cht-1 – Probable endochitinase in Caenorhabditis elegans

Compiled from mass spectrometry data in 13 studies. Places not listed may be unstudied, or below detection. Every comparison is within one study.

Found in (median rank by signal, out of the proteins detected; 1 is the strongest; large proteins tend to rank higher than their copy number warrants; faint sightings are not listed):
- whole body  rank 1600 of 4700 (3 studies, 1100 to 2800)
- whole organism  rank 2000 of 4300 (4 studies, 1700 to 3300)
- whole animal  rank 2600 of 4100 (2 studies, 1300 to 3800)

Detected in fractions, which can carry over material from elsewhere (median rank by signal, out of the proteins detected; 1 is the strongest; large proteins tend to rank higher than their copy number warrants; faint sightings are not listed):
- whole-animal lysate, soluble fraction  rank 1000 of 4000 (1 study)

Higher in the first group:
- insoluble protein aggregates from Caenorhabditis elegans | day 6 vs day 0, wild type | 13-fold (n=3)
- whole Caenorhabditis elegans worms | ufd-3 mutant vs wild type | 5.8-fold (n=3)
- whole adult C. elegans worms | day 5 vs day 1 of adulthood, wild type | 2.9-fold (n=4)
- whole adult C. elegans worms | day 15 vs day 1 of adulthood, wild type | 3.3-fold (n=4)
- whole adult C. elegans worms | daf-2(e1370) vs wild type, both at day 15 of adulthood | 1.9-fold (n=4)
- whole adult Caenorhabditis elegans worms fed E. coli HT115 | adult day 12 vs adult day 2, both control RNAi | 11-fold (n=5)
- whole wild-type Caenorhabditis elegans worms grown on E. coli | metformin (100 mM) vs untreated, in wild-type worms | 2.6-fold (n=3)
- 1-day-old adult Caenorhabditis elegans sek-1 mutant worms | cisplatin (300 ug/ml, 6 h) vs untreated, in sek-1 mutants | 1.6-fold (n=4)

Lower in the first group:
- whole adult Caenorhabditis elegans worms fed E. coli HT115 | tif-1A RNAi vs control RNAi at adult day 12 | 1.8-fold (n=5)
- whole adult Caenorhabditis elegans worms at day 2 | ptl-1(ok621) knockout vs wild type | 2.3-fold (n=3)